**tm7sf2 Delta(14)-sterol reductase TM7SF2 in Danio rerio**

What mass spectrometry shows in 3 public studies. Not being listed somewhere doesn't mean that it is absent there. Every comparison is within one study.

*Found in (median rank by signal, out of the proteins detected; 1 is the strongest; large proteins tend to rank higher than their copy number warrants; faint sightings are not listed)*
- PAC2 cells: rank 1200 of 6400 (1 study)
- liver: rank 1200 of 5200 (1 study)
- sperm: rank 1500 of 4700 (1 study)

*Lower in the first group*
- zebrafish PAC2 embryonic cell line cultured cells; day 28 (late stationary phase) vs day 4 (early exponential phase): 1.6x (n=3)